Homo sapiens Synaptogyrin-3 (SYNGR3) [O43761]

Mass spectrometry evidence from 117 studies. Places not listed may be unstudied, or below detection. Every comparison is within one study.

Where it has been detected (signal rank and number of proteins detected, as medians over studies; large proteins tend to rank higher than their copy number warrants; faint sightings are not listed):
temporal cortex | rank 70 of 4800 (2 studies, 47 to 94)
perirhinal cortex | rank 120 of 4900 (1 study)
entorhinal cortex | rank 170 of 4800 (1 study)
CA1 region of hippocampus | rank 180 of 5300 (1 study)
cerebral cortex | rank 280 of 5500 (5 studies, 150 to 2900)
brainstem | rank 290 of 4000 (1 study)
temporal lobe | rank 300 of 3800 (1 study)
brain | rank 350 of 4700 (5 studies, 120 to 1200)
substantia nigra | rank 370 of 4800 (3 studies, 89 to 490)
amygdala | rank 240 of 1700 (1 study)
frontal cortex | rank 420 of 3700 (5 studies, 200 to 1300)
parietal cortex | rank 440 of 3700 (1 study)
middle temporal gyrus | rank 410 of 3200 (1 study)
sensorimotor cortex | rank 480 of 3200 (1 study)
cerebellum | rank 580 of 3700 (4 studies, 210 to 720)
occipital cortex | rank 580 of 3800 (1 study)
hippocampus | rank 660 of 4100 (4 studies, 220 to 2300)
medulla oblongata | rank 560 of 2900 (1 study)
iPSC-derived midbrain dopaminergic neurons | rank 970 of 6800 (2 studies, 520 to 1400)
meninges | rank 700 of 2400 (1 study)
Purkinje cells | rank 840 of 3400 (1 study)
hippocampal graft (Homo sapiens with Mus musculus) | rank 1300 of 7600 (1 study)
iPSC-derived neurons | rank 1200 of 6900 (3 studies, 760 to 3100)
motor cortex | rank 890 of 3000 (1 study)
olfactory bulb | rank 920 of 3000 (2 studies, 250 to 1600)
induced neurons | rank 1800 of 7600 (3 studies, 470 to 1900)
temporal artery | rank 1400 of 4200 (1 study)
prefrontal cortex | rank 1600 of 5000 (2 studies, 470 to 2800)
pheochromocytoma cells | rank 1400 of 3600 (1 study)
premotor cortex | rank 1500 of 3700 (1 study)
HMy2.C1R cells | rank 2300 of 7700 (1 study)
high-grade glioma | rank 1800 of 4600 (1 study)
iPSC-derived dopaminergic neurons | rank 2800 of 8800 (1 study)
placental villi (Homo sapiens with Zika virus) | rank 1700 of 3200 (1 study)
pancreatic islets | rank 2600 of 6900 (1 study)
midbrain organoids | rank 1600 of 2500 (1 study)
white matter | rank 1800 of 3100 (4 studies, 750 to 2400)
placental villi | rank 1900 of 3200 (1 study)
iPSC-derived cortical neurons | rank 2700 of 5500 (2 studies, 2600 to 2800)
cerebral organoids | rank 3000 of 6100 (3 studies, 2900 to 3300)
adrenal gland | rank 3100 of 6300 (1 study)
LGG275 astrocytoma cells | rank 2900 of 5300 (1 study)
CD8+ CAR-T cells | rank 3300 of 6400 (1 study)
SK-N-BE(2) cells | rank 3600 of 7600 (1 study)
SH-SY5Y cells | rank 3700 of 8000 (6 studies, 1800 to 6100)
cortical organoids | rank 3100 of 4900 (3 studies, 2600 to 3200)
occipital artery | rank 2900 of 4200 (1 study)
U2OS cells | rank 4400 of 8700 (3 studies, 3500 to 5000)
anterior lens capsule | rank 3600 of 5500 (1 study)
thoracic aorta | rank 4200 of 6800 (1 study)
exocrine pancreas | rank 4500 of 6700 (1 study)
Huh7 cells | rank 4900 of 7400 (1 study)
lymphoma cell lines | rank 5400 of 9100 (1 study)
embryonic stem cells | rank 4900 of 7200 (1 study)
HEK293 cells | rank 5000 of 7500 (5 studies, 3300 to 5900)
iPSC-derived cardiomyocytes | rank 6200 of 11000 (1 study)
PANC-1 cells | rank 5700 of 8600 (1 study)
LP-1 cells | rank 5600 of 8100 (1 study)
prostate cancer cells | rank 6100 of 9600 (1 study)
cultured cancer cells | rank 5700 of 8300 (1 study)
PSN1 cells | rank 6200 of 8900 (1 study)
Merkel cell carcinoma xenograft tumor (Homo sapiens with Mus musculus) | rank 6900 of 11000 (1 study)

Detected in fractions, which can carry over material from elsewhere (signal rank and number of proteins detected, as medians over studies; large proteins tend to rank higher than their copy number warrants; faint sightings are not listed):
prefrontal cortex, extracellular vesicles | rank 54 of 820 (1 study)
caudate nucleus, extracellular vesicles | rank 60 of 840 (1 study)
prefrontal cortex, small extracellular vesicles | rank 55 of 510 (1 study)
middle frontal gyrus, membranes | rank 150 of 1700 (1 study)
hippocampus, extracellular vesicles | rank 180 of 870 (1 study)
prefrontal cortex, large extracellular vesicles | rank 310 of 1100 (1 study)
frontal cortex, high-speed pellet | rank 320 of 1100 (1 study)
substantia nigra, neuromelanin granules | rank 500 of 1800 (1 study)
retina, lysis buffer extract | rank 900 of 4400 (1 study)
angular gyrus, sarkosyl-insoluble fraction | rank 1200 of 7500 (1 study)
white matter, extracellular vesicles | rank 900 of 3500 (1 study)
neuroblastoma xenograft, plasma membrane | rank 1100 of 4200 (1 study)
cerebral cortex, microvessels | rank 1400 of 6100 (1 study)
NBL-S cells, plasma membrane | rank 1300 of 4800 (1 study)
retina, RIPA buffer extract | rank 1300 of 4600 (1 study)
A549 cells, late endosomes (Homo sapiens with Influenza A virus) | rank 1800 of 7200 (1 study)

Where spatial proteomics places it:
nucleus (UniProt gives cytoplasmic vesicle and secretory vesicle) | NCI-H727 cells

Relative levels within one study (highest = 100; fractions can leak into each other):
BT-549 cells 100, SK-BR-3 cells 96, MCF7 cells 94, HCC1954 cells 58, down to HCC1187 cells 34

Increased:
human 22Rv1 prostate cancer cells vs human RWPE-1 benign prostate epithelial cells; 22Rv1 prostate cancer cells vs benign RWPE-1 cells, both in MEM: 1.6x (n=3)
human A549 lung adenocarcinoma cells; bleomycin (60 ug/mL, 72 h) vs DMSO control: 2.2x (n=5)
human A549 lung carcinoma cells; cisplatin vs dimethylformamide vehicle: 1.9x (n=5)
human clear cell renal cell carcinoma (ccRCC) cell line cells; STBD1 siRNA knockdown vs control siRNA: 2.2x (n=3)
10-week cortical organoids differentiated from human induced pluripotent stem cells vs human induced pluripotent stem cells (UCLiOO017-A-1 line); cortical organoids (IDMA medium) vs undifferentiated iPSCs: quantified only in IDMA organoid (n=3)
10-week cortical organoids differentiated from human induced pluripotent stem cells vs human induced pluripotent stem cells (UCLiOO017-A-1 line); cortical organoids (BrainPhys medium) vs undifferentiated iPSCs: quantified only in BrainPhys organoid (n=3)
CT5-3hTERT cancer-associated fibroblast spheroids; omipalisib vs DMSO: 1.6x (n=3)
human neural stem cells differentiated in culture for 14 days vs human neural stem cells in culture; 14 days of differentiation (PBS) vs undifferentiated: 14x (n=3)
human HEK293 cells; ATP5F1B knockout vs wild type: quantified only in ATP5F1B KO (n=3)
human HEK293 wild-type cells; hypoxia (1% O2, 1 week) vs normoxia (21% O2): 1.7x (n=3)
human IMR90 lung fibroblasts; replicative senescence vs proliferative: 2x (n=4)
human IMR90 lung fibroblasts; replicative senescence vs proliferative, both treated with 8 uM Bortezomib for 4 h: 1.8x (n=4)
human hiPSC-derived Ngn2-induced neurons vs human hiPSCs; Ngn2-induced neurons (18 days) vs hiPSCs: 270x (n=2)
human iPSC-derived NGN2-induced glial-free excitatory neurons (igNeurons) differentiated from iPSCs; 9 days of differentiation vs undifferentiated iPSCs: 32x (n=3)
human iPSC-derived NGN2-induced glial-free excitatory neurons (igNeurons) differentiated from iPSCs; day 40 neurons vs undifferentiated iPSCs: 89x (n=3)
human iPSC-derived cells carrying doxycycline-inducible NGN2, cultured feeder-free; day 7 of neuronal induction vs undifferentiated iPSCs: 9.6x (n=3)
human iPSC-derived cells carrying doxycycline-inducible NGN2, cultured feeder-free; day 14 of neuronal induction vs undifferentiated iPSCs: 18x (n=3)
human Ff-I01 iPSCs differentiated into hepatocyte-like cells in 2D culture; day 4 of differentiation vs day 0 iPSCs: 2.7x (n=2)
human LNCaP cells grown in charcoal-stripped serum medium; 10 nM R1881 vs ethanol vehicle: quantified only in R1881 (n=3)
human LUHMES cells differentiated towards neurons in culture; day 15 of differentiation vs day 0, wild type: quantified only in WT day 15 (n=3)
human NB1 neuroblastoma cells; ALKAL2 with lorlatinib vs ALKAL2 alone, 24 h: 1.4x (n=2)
human PANC-1 pancreatic cancer cells; RMC-7977 (168 h) vs DMSO: 1.8x (n=3)
human PaTu-8988T pancreatic cancer cells; 500 nM brequinar (24 h) vs DMSO: 1.6x (n=3)
human PaTu-8988T pancreatic cancer cells; 5 uM brequinar (24 h) vs DMSO: 1.7x (n=3)
human SH-SY5Y neuroblastoma cells; differentiated vs undifferentiated, wild type: 2.5x (n=3)
human SH-SY5Y neuroblastoma cells; FT671 vs DMSO, undifferentiated: 4.4x (n=3)
human SH-SY5Y neuroblastoma cells; retinoic acid in 10% FBS for 6 days vs undifferentiated: 2.1x (n=3)
human SH-SY5Y neuroblastoma cells; retinoic acid then retinoic acid plus TPA in 10% FBS for 6 days vs undifferentiated: 2.6x (n=3)
human SH-SY5Y neuroblastoma cells; retinoic acid in 3% FBS for 6 days vs undifferentiated: 2.3x (n=3)
human SH-SY5Y neuroblastoma cells; retinoic acid then retinoic acid plus TPA in 3% FBS for 6 days vs undifferentiated: 2.2x (n=3)
intact dorsal forebrain-enriched telencephalic organoids grown from human H9 embryonic stem cells; day 60 vs day 40: 1.6x (n=3)
intact dorsal forebrain-enriched telencephalic organoids grown from human H9 embryonic stem cells; day 90 vs day 60: 1.7x (n=3)

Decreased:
frontal cortex tissue homogenates from human donors; Alzheimer's disease (Braak 4-6) vs non-demented controls (Braak 0-3): 1.9x (n=30)
human HCT116 colorectal cancer cells; BRG1 knockout after 8 months vs early time point: 1.4x (n=2)
human HEK293T cells; chronic heat stress 39 °C for 4 days vs 37 °C, Hsp90α knockout: 1.6x (n=3)
human Huh7 cells; 10 µM DUBTAC A1 (48 h) vs DMSO: 1.8x (n=3)
human induced pluripotent stem cells differentiated into keratinocytes in culture; passage 0 vs day 17 of differentiation: 2.2x (n=5)
human Ff-I01 iPSCs differentiated into hepatocyte-like cells in 2D culture; day 21 of differentiation vs day 0 iPSCs: 2.3x (n=3)
laser-microdissected formalin-fixed post-mortem human brain tissue; MS chronic inactive lesion vs control white matter: 5.2x (n=3)

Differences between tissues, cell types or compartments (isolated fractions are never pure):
Homo sapiens A549 cells; late vs early endosomes, infected without amphotericin B: 1.8x higher (n=3)
extracellular vesicles isolated by density gradient from postmortem brain tissue of individuals with Alzheimer's disease; density fraction 4 (endo-lysosomal-enriched EVs) vs fraction 1 (plasma membrane-enriched EVs): 2.3x higher (n=8)
extracellular vesicles isolated by density gradient from postmortem brain tissue of individuals with Alzheimer's disease; density fraction 8 vs fraction 1: 2.1x higher (n=5)
cortical brain tissue of healthy adult humans; isolated cerebral vessels vs bulk cortical tissue: 3.9x lower (n=4)
sorted cells of the IDH1-mutant astrocytoma-derived line LGG275 after growth factor withdrawal; CD44-negative GLAST-negative oligodendrocyte-like cells vs CD44-positive GLAST-positive astrocyte-like cells: 2.3x lower (n=3)
Homo sapiens; islets vs exocrine tissue, non-pregnant: 2.6x higher (n=6)
Homo sapiens prefrontal cortex; large EVs vs small EVs, both from non-demented controls: 11x lower (n=3, technical repeats)
laser-microdissected formalin-fixed post-mortem human brain tissue; white matter vs cortex in control brain: 17x lower (n=3)